## Bordetella pertussis gltA (Citrate synthase)

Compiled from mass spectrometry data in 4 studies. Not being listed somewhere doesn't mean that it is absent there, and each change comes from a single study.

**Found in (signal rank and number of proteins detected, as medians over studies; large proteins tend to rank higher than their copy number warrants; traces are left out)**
- cultured cells	#120 of 1500 (4 studies, 44 to 160)

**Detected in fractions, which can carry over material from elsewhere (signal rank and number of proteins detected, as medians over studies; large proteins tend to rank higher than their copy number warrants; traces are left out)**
- cultured cells, culture medium	#64 of 710 (1 study)

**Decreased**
- iron-depleted vs iron-replete medium, wild type — Bordetella pertussis Tohama I cultured in Steiner-Scholte medium — 2.2x (n=4)
- iron-depleted vs iron-replete medium, hfq mutant — Bordetella pertussis Tohama I cultured in Steiner-Scholte medium — 1.7x (n=4)
- JN1 rplN 5'-UTR mutant vs wild type — Bordetella pertussis Tohama I bacterial cells grown in Stainer-Scholte medium — 2.1x (n=3)